## PRY1 Protein PRY1 in Saccharomyces cerevisiae

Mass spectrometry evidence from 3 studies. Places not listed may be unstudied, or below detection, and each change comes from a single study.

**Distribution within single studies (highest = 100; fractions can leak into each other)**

- fractions of cultured cells: 30 kDa filter retentate 100, 50 kDa filter retentate 98, 100 kDa filter retentate 21

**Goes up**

- 5 h vs 0 h in sporulation medium [diploid SK1 budding yeast cells]: 2.2-fold (n=3)
- desiccated and rehydrated soluble fraction vs total lysate [clarified lysate of Saccharomyces cerevisiae BY4742 cells from log-phase culture]: 1.7-fold (n=3)